# I79_018191 45 kDa calcium-binding protein, Cricetulus griseus

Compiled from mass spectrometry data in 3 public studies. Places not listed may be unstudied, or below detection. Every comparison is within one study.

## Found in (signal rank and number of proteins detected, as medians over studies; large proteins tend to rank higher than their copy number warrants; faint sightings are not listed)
- CHO-K1 cells: no. 2200 of 5000 (2 studies, 900 to 3500)
- CHO-K1GS cells: no. 2300 of 4700 (1 study)

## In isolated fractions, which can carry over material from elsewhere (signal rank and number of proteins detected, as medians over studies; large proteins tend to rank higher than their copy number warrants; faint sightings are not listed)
- CHO cells, subcellular fractions pooled: no. 700 of 4600 (1 study)

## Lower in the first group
- stationary phase (168 h) vs exponential growth phase (96 h) [non-antibody-producing CHO-K1GS cells grown in shake-flask culture]: 3.9× (n=4)